Ror2 Receptor tyrosine kinase-like orphan receptor 2 in Rattus norvegicus [D3ZNY8]

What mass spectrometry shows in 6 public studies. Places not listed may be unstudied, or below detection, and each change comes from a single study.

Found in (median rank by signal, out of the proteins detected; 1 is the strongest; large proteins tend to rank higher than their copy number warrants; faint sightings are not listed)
bone marrow mesenchymal stromal cells	rank 1400 of 7300 (1 study)
urine	rank 780 of 1900 (1 study)
heart primordium	rank 2800 of 7200 (1 study)
cardiomyocytes	rank 2600 of 5500 (1 study)
primitive heart tube	rank 3000 of 7100 (1 study)
R28 cells	rank 2500 of 4200 (1 study)
atrial cardiomyocytes	rank 2500 of 4400 (1 study)